## Bacteroides thetaiotaomicron ATP-dependent Clp protease proteolytic subunit (clpP)

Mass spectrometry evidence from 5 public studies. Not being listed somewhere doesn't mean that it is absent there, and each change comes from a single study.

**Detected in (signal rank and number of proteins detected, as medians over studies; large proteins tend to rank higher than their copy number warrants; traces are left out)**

- cultured cells (Bacteroides thetaiotaomicron with Agathobacter rectalis); no. 170 of 2000 (1 study)
- cultured cells; no. 210 of 1900 (4 studies, 160 to 240)

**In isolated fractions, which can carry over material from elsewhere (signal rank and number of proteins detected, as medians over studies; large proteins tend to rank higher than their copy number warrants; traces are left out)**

- cultured cells, membranes; no. 810 of 3200 (1 study)

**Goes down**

- Bacteroides thetaiotaomicron VPI-5482 cultures in minimal medium | egg-white protein vs glucose as sole carbon source | 3.1x (n=3)
- Bacteroides thetaiotaomicron VPI-5482 cultures in minimal medium | mucin vs glucose as sole carbon source | 2.7x (n=3)
- Bacteroides thetaiotaomicron VPI-5482 cultures in minimal medium | soy protein vs glucose as sole carbon source | 2.6x (n=3)
- Bacteroides thetaiotaomicron VPI-5482 cultures in minimal medium | egg-white protein vs yeast protein as sole carbon source | 2x (n=4)